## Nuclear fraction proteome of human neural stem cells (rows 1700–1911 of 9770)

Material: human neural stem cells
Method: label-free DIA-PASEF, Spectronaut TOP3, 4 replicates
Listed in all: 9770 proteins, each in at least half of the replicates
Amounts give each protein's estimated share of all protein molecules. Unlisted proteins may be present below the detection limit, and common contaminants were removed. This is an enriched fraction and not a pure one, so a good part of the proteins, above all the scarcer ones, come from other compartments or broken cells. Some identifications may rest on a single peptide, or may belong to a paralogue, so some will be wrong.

symbol	accession	protein_name	amount (%)	seen_in	usual_location
KIN	O60870	DNA/RNA-binding protein KIN17	0.012	4/4	nucleus and cytoplasm
ITPR2	Q14571	Inositol 1,4,5-trisphosphate-gated calcium channel ITPR2	0.012	4/4	endoplasmic reticulum and cytoplasmic vesicle
DAP3	P51398	Small ribosomal subunit protein mS29	0.012	4/4	mitochondrion
VAT1	Q99536	Synaptic vesicle membrane protein VAT-1 homolog	0.012	4/4	cytoplasm and mitochondrion
PYCR1	P32322	Pyrroline-5-carboxylate reductase 1, mitochondrial	0.012	4/4	mitochondrion
NR2F6	P10588	Nuclear receptor subfamily 2 group F member 6	0.012	4/4	nucleus
ELMOD2	Q8IZ81	ELMO domain-containing protein 2	0.012	4/4	
DENND5A	Q6IQ26	DENN domain-containing protein 5A	0.012	4/4	Golgi
NCAPD2	Q15021	Condensin complex subunit 1	0.012	4/4	nucleus and cytoplasm
G3BP2	Q9UN86	Ras GTPase-activating protein-binding protein 2	0.012	4/4	cytoplasm and stress granule
SMARCAD1	Q9H4L7	SWI/SNF-related matrix-associated actin-dependent regulator of chromatin subfamily A containing DEAD/H box 1	0.012	4/4	nucleus and chromosome
NUP43	Q8NFH3	Nucleoporin Nup43	0.012	4/4	chromosome and centromere
SEC24C	P53992	Protein transport protein Sec24C	0.012	4/4	cytoplasmic vesicle and copii-coated vesicle membrane
DHX37	Q8IY37	Probable ATP-dependent RNA helicase DHX37	0.012	4/4	nucleus and nucleolus
HSPA14	Q0VDF9	Heat shock 70 kDa protein 14	0.012	4/4	cytoplasm and cytosol
EIF3G	O75821	Eukaryotic translation initiation factor 3 subunit G	0.012	4/4	cytoplasm and nucleus
MRPL45	Q9BRJ2	Large ribosomal subunit protein mL45	0.012	4/4	mitochondrion
PLCB3	Q01970	1-phosphatidylinositol 4,5-bisphosphate phosphodiesterase beta-3	0.012	4/4	cytoplasm and membrane
TRAPPC4	Q9Y296	Trafficking protein particle complex subunit 4	0.012	4/4	postsynaptic cell membrane and Golgi
PAIP1	Q9H074	Polyadenylate-binding protein-interacting protein 1	0.012	4/4	cytoplasm
CDS2	O95674	Phosphatidate cytidylyltransferase 2	0.012	4/4	endoplasmic reticulum
SALL1	Q9NSC2	Sal-like protein 1	0.012	4/4	nucleus
YAP1	P46937	Transcriptional coactivator YAP1	0.012	4/4	cytoplasm and nucleus
CHCHD3	Q9NX63	MICOS complex subunit MIC19	0.012	4/4	mitochondrion and cytoplasm
EIF5	P55010	Eukaryotic translation initiation factor 5	0.012	4/4	cytoplasm
ARCN1	P48444	Coatomer subunit delta	0.012	4/4	cytoplasm and Golgi
TTYH1	Q9H313	Protein tweety homolog 1	0.012	4/4	cell membrane
RPL7L1	Q6DKI1	Ribosomal protein uL30-like	0.012	4/4	
SRP19	P09132	Signal recognition particle 19 kDa protein	0.012	4/4	cytoplasm and nucleus
SGF29	Q96ES7	SAGA-associated factor 29	0.012	4/4	nucleus
FN3K	Q9H479	Fructosamine-3-kinase	0.011	4/4	
ATP6AP1	Q15904	V-type proton ATPase subunit S1	0.011	4/4	endoplasmic reticulum and cytoplasmic vesicle
COL2A1	P02458	Collagen alpha-1(II) chain	0.011	4/4	secreted and extracellular space
WDR48	Q8TAF3	WD repeat-containing protein 48	0.011	4/4	nucleus and cytoplasm
PPIH	O43447	Peptidyl-prolyl cis-trans isomerase H	0.011	4/4	nucleus and cytoplasm
CHMP4B	Q9H444	Charged multivesicular body protein 4b	0.011	4/4	cytoplasm and cytosol
AURKB	Q96GD4	Aurora kinase B	0.011	4/4	nucleus and chromosome
H2BC1	Q96A08	Histone H2B type 1-A	0.011	3/4	nucleus and chromosome
SSR3	Q9UNL2	Translocon-associated protein subunit gamma	0.011	4/4	endoplasmic reticulum
AIDA	Q96BJ3	Axin interactor, dorsalization-associated protein	0.011	4/4	
GTF3C4	Q9UKN8	General transcription factor 3C polypeptide 4	0.011	4/4	nucleus
POLR1A	O95602	DNA-directed RNA polymerase I subunit RPA1	0.011	4/4	nucleus and nucleolus
BRMS1L	Q5PSV4	Breast cancer metastasis-suppressor 1-like protein	0.011	4/4	nucleus
TGIF2	Q9GZN2	Homeobox protein TGIF2	0.011	4/4	nucleus
KAT7	O95251	Histone acetyltransferase KAT7	0.011	4/4	nucleus and chromosome
MGST2	Q99735	Microsomal glutathione S-transferase 2	0.011	4/4	endoplasmic reticulum and microsome membrane
FSD1	Q9BTV5	Fibronectin type III and SPRY domain-containing protein 1	0.011	4/4	cytoplasm and cytoskeleton
PYM1	Q9BRP8	Partner of Y14 and mago	0.011	4/4	cytoplasm and nucleus
CHMP2A	O43633	Charged multivesicular body protein 2a	0.011	4/4	late endosome membrane and nucleus
NHERF1	O14745	Na(+)/H(+) exchange regulatory cofactor NHE-RF1	0.011	4/4	cytoplasm and apical cell membrane
PCGF5	Q86SE9	Polycomb group RING finger protein 5	0.011	4/4	nucleus and nucleoplasm
RAB3GAP2	Q9H2M9	Rab3 GTPase-activating protein non-catalytic subunit	0.011	4/4	cytoplasm and endoplasmic reticulum
STAU1	O95793	Double-stranded RNA-binding protein Staufen homolog 1	0.011	4/4	cytoplasm and rough endoplasmic reticulum
PARVA	Q9NVD7	Alpha-parvin	0.011	4/4	cell junction and focal adhesion
NSMCE3	Q96MG7	Non-structural maintenance of chromosomes element 3 homolog	0.011	4/4	cytoplasm and nucleus
STAU2	Q9NUL3	Double-stranded RNA-binding protein Staufen homolog 2	0.011	4/4	cytoplasm and nucleus
DHX36	Q9H2U1	ATP-dependent DNA/RNA helicase DHX36	0.011	4/4	nucleus and cytoplasm
POLB	P06746	DNA polymerase beta	0.011	4/4	nucleus and cytoplasm
TWF2	Q6IBS0	Twinfilin-2	0.011	4/4	cytoplasm and cytoskeleton
RALB	P11234	Ras-related protein Ral-B	0.011	4/4	cell membrane and midbody
PDHA1	P08559	Pyruvate dehydrogenase E1 component subunit alpha, somatic form, mitochondrial	0.011	4/4	mitochondrion
BBS9	Q3SYG4	Protein PTHB1	0.011	4/4	cytoplasm and cytoskeleton
ACLY	P53396	ATP-citrate synthase	0.011	4/4	cytoplasm and cytosol
EIF3A	Q14152	Eukaryotic translation initiation factor 3 subunit A	0.011	4/4	cytoplasm
ACSL4	O60488	Long-chain-fatty-acid--CoA ligase 4	0.011	4/4	mitochondrion and peroxisome
BCL7B	Q9BQE9	B-cell CLL/lymphoma 7 protein family member B	0.011	4/4	
SMAD4	Q13485	Mothers against decapentaplegic homolog 4	0.011	4/4	cytoplasm and nucleus
SERF2	P84101	Small EDRK-rich factor 2	0.011	4/4	
YIPF5	Q969M3	Protein YIPF5	0.011	4/4	endoplasmic reticulum and Golgi
PSMB2	P49721	Proteasome subunit beta type-2	0.011	4/4	cytoplasm and nucleus
USP5	P45974	Ubiquitin carboxyl-terminal hydrolase 5	0.011	4/4	cytoplasm and stress granule
MED1	Q15648	Mediator of RNA polymerase II transcription subunit 1	0.011	4/4	nucleus
VPS72	Q15906	Vacuolar protein sorting-associated protein 72 homolog	0.011	4/4	nucleus
AGK	Q53H12	Acylglycerol kinase, mitochondrial	0.011	4/4	mitochondrion
COX6C	P09669	Cytochrome c oxidase subunit 6C	0.011	4/4	mitochondrion
TTC14	Q96N46	Tetratricopeptide repeat protein 14	0.011	4/4	
ACTN2	P35609	Alpha-actinin-2	0.011	4/4	cytoplasm and myofibril
AP3B1	O00203	AP-3 complex subunit beta-1	0.011	4/4	cytoplasmic vesicle and clathrin-coated vesicle membrane
CYC1	P08574	Cytochrome c1, heme protein, mitochondrial	0.011	4/4	mitochondrion
INTS9	Q9NV88	Integrator complex subunit 9	0.011	4/4	nucleus and cytoplasm
RAB5B	P61020	Ras-related protein Rab-5B	0.011	4/4	cell membrane and early endosome membrane
PPIL4	Q8WUA2	Peptidyl-prolyl cis-trans isomerase-like 4	0.011	4/4	nucleus
RAI1	Q7Z5J4	Retinoic acid-induced protein 1	0.011	4/4	cytoplasm and nucleus
MAZ	P56270	Myc-associated zinc finger protein	0.011	4/4	nucleus
CROCC	Q5TZA2	Rootletin	0.011	4/4	cytoplasm and cytoskeleton
UQCRFS1	P47985	Cytochrome b-c1 complex subunit Rieske, mitochondrial	0.011	4/4	mitochondrion
HDAC6	Q9UBN7	Protein deacetylase HDAC6	0.011	4/4	cytoplasm and cytoskeleton
KDM3B	Q7LBC6	Lysine-specific demethylase 3B	0.011	4/4	nucleus
SLC25A5	P05141	ADP/ATP translocase 2	0.011	4/4	mitochondrion and membrane
PPHLN1	Q8NEY8	Periphilin-1	0.011	4/4	nucleus and cytoplasm
CHP1	Q99653	Calcineurin B homologous protein 1	0.011	4/4	nucleus and cytoplasm
UBA2	Q9UBT2	SUMO-activating enzyme subunit 2	0.011	4/4	cytoplasm and nucleus
IDI1	Q13907	Isopentenyl-diphosphate Delta-isomerase 1	0.011	4/4	peroxisome
GTF2F1	P35269	General transcription factor IIF subunit 1	0.011	4/4	nucleus
MRPS22	P82650	Small ribosomal subunit protein mS22	0.011	4/4	mitochondrion
LLPH	Q9BRT6	Protein LLP homolog	0.011	4/4	nucleus and nucleolus
IST1	P53990	IST1 homolog	0.011	4/4	cytoplasmic vesicle and cytoplasm
NDUFS1	P28331	NADH-ubiquinone oxidoreductase 75 kDa subunit, mitochondrial	0.011	4/4	mitochondrion
RCC1L	Q96I51	RCC1-like G exchanging factor-like protein	0.011	4/4	mitochondrion
RRBP1	Q9P2E9	Ribosome-binding protein 1	0.011	4/4	endoplasmic reticulum
SCAF1	Q9H7N4	Splicing factor, arginine/serine-rich 19	0.011	4/4	nucleus
PLOD1	Q02809	Procollagen-lysine,2-oxoglutarate 5-dioxygenase 1	0.011	4/4	rough endoplasmic reticulum membrane
PHF8	Q9UPP1	Histone lysine demethylase PHF8	0.011	4/4	nucleus and nucleolus
SFSWAP	Q12872	Splicing factor, suppressor of white-apricot homolog	0.011	4/4	nucleus
PPP2R2A	P63151	Serine/threonine-protein phosphatase 2A 55 kDa regulatory subunit B alpha isoform	0.011	4/4	
MRPL39	Q9NYK5	Large ribosomal subunit protein mL39	0.011	4/4	mitochondrion
CBLL1	Q75N03	E3 ubiquitin-protein ligase Hakai	0.011	4/4	nucleus and nucleoplasm
ATXN2L	Q8WWM7	Ataxin-2-like protein	0.011	4/4	membrane and cytoplasm
APOE	P02649	Apolipoprotein E	0.011	4/4	secreted and extracellular space
KRR1	Q13601	KRR1 small subunit processome component homolog	0.011	4/4	nucleus and nucleolus
DNM3	Q9UQ16	Dynamin-3	0.011	4/4	cytoplasm and cytoskeleton
PUM1	Q14671	Pumilio homolog 1	0.011	4/4	cytoplasm and p-body
SDHB	P21912	Succinate dehydrogenase [ubiquinone] iron-sulfur subunit, mitochondrial	0.011	4/4	mitochondrion
SLC12A2	P55011	Solute carrier family 12 member 2	0.011	4/4	basolateral cell membrane
GNS	P15586	N-acetylglucosamine-6-sulfatase	0.011	4/4	lysosome
PSMC3	P17980	26S proteasome regulatory subunit 6A	0.011	4/4	cytoplasm and nucleus
TAGLN3	Q9UI15	Transgelin-3	0.011	4/4	
CCDC71	Q8IV32	Coiled-coil domain-containing protein 71	0.011	4/4	
PRC1	O43663	Protein regulator of cytokinesis 1	0.011	4/4	nucleus and cytoplasm
ADD2	P35612	Beta-adducin	0.011	4/4	cytoplasm and cytoskeleton
FIS1	Q9Y3D6	Mitochondrial fission 1 protein	0.011	4/4	mitochondrion and peroxisome
ANLN	Q9NQW6	Anillin	0.011	4/4	nucleus and cytoplasm
EML4	Q9HC35	Echinoderm microtubule-associated protein-like 4	0.011	4/4	cytoplasm and cytoskeleton
KMT2B	Q9UMN6	Histone-lysine N-methyltransferase 2B	0.011	4/4	nucleus
CDH24	Q86UP0	Cadherin-24	0.011	4/4	cell membrane
DIS3	Q9Y2L1	Exosome complex exonuclease RRP44	0.011	4/4	cytoplasm and nucleus
RER1	O15258	Protein RER1	0.011	4/4	Golgi
PRDX5	P30044	Peroxiredoxin-5, mitochondrial	0.011	4/4	mitochondrion and cytoplasm
GPX4	P36969	Phospholipid hydroperoxide glutathione peroxidase GPX4	0.011	4/4	mitochondrion and cytoplasm
CIT	O14578	Citron Rho-interacting kinase	0.011	4/4	cytoplasm
VKORC1L1	Q8N0U8	Vitamin K epoxide reductase complex subunit 1-like protein 1	0.011	4/4	endoplasmic reticulum
GPC4	O75487	Glypican-4	0.011	4/4	cell membrane and secreted
DDX52	Q9Y2R4	Probable ATP-dependent RNA helicase DDX52	0.011	4/4	nucleus and nucleolus
ATP1A2	P50993	Sodium/potassium-transporting ATPase subunit alpha-2	0.011	4/4	membrane and cell membrane
CDK5RAP3	Q96JB5	CDK5 regulatory subunit-associated protein 3	0.011	4/4	endoplasmic reticulum and cytoplasm
IFITM3	Q01628	Interferon-induced transmembrane protein 3	0.011	4/4	cell membrane and late endosome membrane
TAF15	Q92804	TATA-binding protein-associated factor 2N	0.011	4/4	nucleus and cytoplasm
PWP1	Q13610	Periodic tryptophan protein 1 homolog	0.011	4/4	nucleus and nucleolus
MECR	Q9BV79	Enoyl-[acyl-carrier-protein] reductase, mitochondrial	0.011	4/4	mitochondrion and cytoplasm
EBP	Q15125	3-beta-hydroxysteroid-Delta(8),Delta(7)-isomerase	0.011	4/4	endoplasmic reticulum and nucleus
ABL1	P00519	Tyrosine-protein kinase ABL1	0.011	4/4	cytoplasm and cytoskeleton
DAPK3	O43293	Death-associated protein kinase 3	0.011	4/4	nucleus and pml body
SKIC8	Q9GZS3	Superkiller complex protein 8	0.011	4/4	nucleus and cytoplasm
TADA3	O75528	Transcriptional adapter 3	0.011	4/4	nucleus
RNF20	Q5VTR2	E3 ubiquitin-protein ligase BRE1A	0.011	4/4	nucleus
PEBP1	P30086	Phosphatidylethanolamine-binding protein 1	0.011	4/4	cytoplasm
ERBIN	Q96RT1	Erbin	0.011	4/4	cell junction and hemidesmosome
HIRA	P54198	Protein HIRA	0.011	4/4	nucleus and pml body
DCAKD	Q8WVC6	Dephospho-CoA kinase domain-containing protein	0.011	4/4	
SEH1L	Q96EE3	Nucleoporin SEH1	0.011	4/4	chromosome and centromere
CEP131	Q9UPN4	Centrosomal protein of 131 kDa	0.011	4/4	cytoplasm and cytoskeleton
UBXN4	Q92575	UBX domain-containing protein 4	0.01	4/4	endoplasmic reticulum and nucleus
MFGE8	Q08431	Lactadherin	0.01	4/4	membrane and secreted
CDH11	P55287	Cadherin-11	0.01	4/4	cell membrane
ACOT7	O00154	Cytosolic acyl coenzyme A thioester hydrolase	0.01	4/4	cytoplasm and cytosol
PCID2	Q5JVF3	PCI domain-containing protein 2	0.01	4/4	cytoplasm and nucleus
GRSF1	Q12849	G-rich sequence factor 1	0.01	4/4	mitochondrion and cytoplasm
DIAPH1	O60610	Protein diaphanous homolog 1	0.01	4/4	cell membrane and cell projection
RLF	Q13129	Zinc finger protein Rlf	0.01	4/4	nucleus
QARS1	P47897	Glutamine--tRNA ligase	0.01	4/4	cytoplasm and cytosol
RAB6A	P20340	Ras-related protein Rab-6A	0.01	4/4	Golgi and cytoplasmic vesicle
AP2S1	P53680	AP-2 complex subunit sigma	0.01	4/4	cell membrane and membrane
MAP7D1	Q3KQU3	MAP7 domain-containing protein 1	0.01	4/4	cytoplasm and cytoskeleton
SEMA4C	Q9C0C4	Semaphorin-4C	0.01	4/4	postsynaptic density membrane and cytoplasmic vesicle
COPS4	Q9BT78	COP9 signalosome complex subunit 4	0.01	4/4	cytoplasm and nucleus
UBP1	Q9NZI7	Upstream-binding protein 1	0.01	4/4	nucleus
DDX24	Q9GZR7	ATP-dependent RNA helicase DDX24	0.01	4/4	cytoplasm and nucleus
MTF2	Q9Y483	Metal-response element-binding transcription factor 2	0.01	4/4	nucleus
ANO10	Q9NW15	Anoctamin-10	0.01	4/4	cell membrane
DHX16	O60231	Pre-mRNA-splicing factor ATP-dependent RNA helicase DHX16	0.01	4/4	nucleus and nucleoplasm
MRPL15	Q9P015	Large ribosomal subunit protein uL15m	0.01	4/4	mitochondrion
EIF3H	O15372	Eukaryotic translation initiation factor 3 subunit H	0.01	4/4	cytoplasm
FYB1	O15117	FYN-binding protein 1	0.01	4/4	cytoplasm and nucleus
DCX	O43602	Neuronal migration protein doublecortin	0.01	4/4	cytoplasm and cell projection
TOX4	O94842	TOX high mobility group box family member 4	0.01	4/4	nucleus and chromosome
USP3	Q9Y6I4	Ubiquitin carboxyl-terminal hydrolase 3	0.01	4/4	nucleus and cytoplasm
INA	Q16352	Alpha-internexin	0.01	4/4	
CD82	P27701	CD82 antigen	0.01	4/4	cell membrane and cytoplasmic vesicle
C9orf78	Q9NZ63	Splicing factor C9orf78	0.01	4/4	nucleus and chromosome
ANK3	Q12955	Ankyrin-3	0.01	4/4	cytoplasm and cytoskeleton
BZW2	Q9Y6E2	eIF5-mimic protein 1	0.01	4/4	cytoplasm
FBN2	P35556	Fibrillin-2	0.01	4/4	secreted and extracellular space
ABHD12	Q8N2K0	Lysophosphatidylserine lipase ABHD12	0.01	4/4	endoplasmic reticulum
SHPRH	Q149N8	E3 ubiquitin-protein ligase SHPRH	0.01	4/4	
IER3IP1	Q9Y5U9	Immediate early response 3-interacting protein 1	0.01	4/4	endoplasmic reticulum
COPB1	P53618	Coatomer subunit beta	0.01	4/4	cytoplasm and Golgi
RTTN	Q86VV8	Rotatin	0.01	4/4	cytoplasm and cytoskeleton
GPS1	Q13098	COP9 signalosome complex subunit 1	0.01	4/4	cytoplasm and nucleus
POLR1F	Q3B726	DNA-directed RNA polymerase I subunit RPA43	0.01	4/4	nucleus and nucleolus
PSMB1	P20618	Proteasome subunit beta type-1	0.01	4/4	cytoplasm and nucleus
NELFE	P18615	Negative elongation factor E	0.01	4/4	nucleus and chromosome
CLASP2	O75122	CLIP-associating protein 2	0.01	4/4	cytoplasm and cytoskeleton
NOP14	P78316	Nucleolar protein 14	0.01	4/4	nucleus and nucleolus
EMC1	Q8N766	ER membrane protein complex subunit 1	0.01	4/4	endoplasmic reticulum
COPS3	Q9UNS2	COP9 signalosome complex subunit 3	0.01	4/4	cytoplasm and nucleus
RPP30	P78346	Ribonuclease P protein subunit p30	0.01	4/4	nucleus and nucleolus
SMC5	Q8IY18	Structural maintenance of chromosomes protein 5	0.01	4/4	nucleus and chromosome
TOMM6	Q96B49	Mitochondrial import receptor subunit TOM6 homolog	0.01	4/4	mitochondrion
PHKA2	P46019	Phosphorylase b kinase regulatory subunit alpha, liver isoform	0.01	4/4	cell membrane
WAPL	Q7Z5K2	Wings apart-like protein homolog	0.01	4/4	nucleus and chromosome
CRMP1	Q14194	Dihydropyrimidinase-related protein 1	0.01	4/4	cytoplasm and cytoskeleton
PIMREG	Q9BSJ6	Protein PIMREG	0.01	4/4	nucleus and nucleolus
SRPRA	P08240	Signal recognition particle receptor subunit alpha	0.01	4/4	endoplasmic reticulum
LARP1	Q6PKG0	La-related protein 1	0.01	4/4	cytoplasm and cytoplasmic granule
COX5A	P20674	Cytochrome c oxidase subunit 5A, mitochondrial	0.01	4/4	mitochondrion
ARL6IP1	Q15041	ADP-ribosylation factor-like protein 6-interacting protein 1	0.01	4/4	endomembrane system and endoplasmic reticulum
P4HA1	P13674	Prolyl 4-hydroxylase subunit alpha-1	0.01	4/4	endoplasmic reticulum
STXBP1	P61764	Syntaxin-binding protein 1	0.01	4/4	cytoplasm and cytosol
KIF5B	P33176	Kinesin-1 heavy chain	0.01	4/4	cytoplasm and cytoskeleton
DLK1	P80370	Protein delta homolog 1	0.01	3/4	membrane and cytoplasm
MPRIP	Q6WCQ1	Myosin phosphatase Rho-interacting protein	0.01	4/4	cytoplasm and cytoskeleton
ARL6IP4	Q66PJ3	ADP-ribosylation factor-like protein 6-interacting protein 4	0.01	4/4	nucleus and nucleolus